Chaetomium thermophilum CTHT_0068190 – SAP domain-containing protein

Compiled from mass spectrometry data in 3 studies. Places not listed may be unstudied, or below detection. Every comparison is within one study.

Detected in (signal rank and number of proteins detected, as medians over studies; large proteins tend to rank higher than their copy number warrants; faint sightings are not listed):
mycelium; #1100 of 3700 (1 study)
cultured cells; #1600 of 5000 (1 study)

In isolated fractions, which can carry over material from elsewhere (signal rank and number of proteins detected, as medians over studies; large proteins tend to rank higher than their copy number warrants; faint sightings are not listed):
cultured cells, high-molecular-weight SEC fractions; #630 of 3000 (1 study)